== SPAC15A10.07 (Uncharacterized protein C15A10.07), Schizosaccharomyces pombe ==

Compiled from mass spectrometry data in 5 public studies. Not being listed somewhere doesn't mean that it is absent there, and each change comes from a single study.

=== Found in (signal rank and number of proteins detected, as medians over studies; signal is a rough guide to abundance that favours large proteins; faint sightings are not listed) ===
- cultured cells: #1800 of 3000 (2 studies, 1300 to 2300)

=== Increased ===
- thiamine (4 h, slp1 repression) vs 0 h [fission yeast p41-nmt1:slp1 cells grown in EMM]: 1.7-fold (n=4)
- thiamine (5 h, slp1 repression) vs 0 h [fission yeast p41-nmt1:slp1 cells grown in EMM]: 1.6-fold (n=4)
- thiamine (6 h, slp1 repression) vs 0 h [fission yeast p41-nmt1:slp1 cells grown in EMM]: 1.7-fold (n=4)
- phosphate-free medium for 4 h vs before starvation [Schizosaccharomyces pombe whole-cell lysates]: 1.3-fold
- phosphate-free medium for 8 h vs before starvation [Schizosaccharomyces pombe whole-cell lysates]: 1.4-fold
- phosphate-free medium for 12 h vs before starvation [Schizosaccharomyces pombe whole-cell lysates]: 1.4-fold
- phosphate starvation for 12 h vs phosphate-replete medium [culture medium of Schizosaccharomyces pombe cells grown in defined synthetic medium for 12 h]: 1.7-fold (n=3)